# Ribonuclease (LOC107886182) in Gossypium hirsutum [A0A1U8HHD8]

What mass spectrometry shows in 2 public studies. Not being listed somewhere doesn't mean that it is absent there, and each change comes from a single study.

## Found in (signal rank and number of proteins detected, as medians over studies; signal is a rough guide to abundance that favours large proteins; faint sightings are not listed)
- mature pollen; rank 350 of 4400 (1 study)
- pollen, uninucleate microspore stage; rank 730 of 4400 (1 study)
- pollen; rank 390 of 810 (1 study)
- pollen, binucleate microspore stage; rank 990 of 4500 (1 study)
- leaf; rank 1100 of 3000 (1 study)
- pollen, tetrad stage; rank 1700 of 4400 (1 study)
- anther; rank 1600 of 3100 (1 study)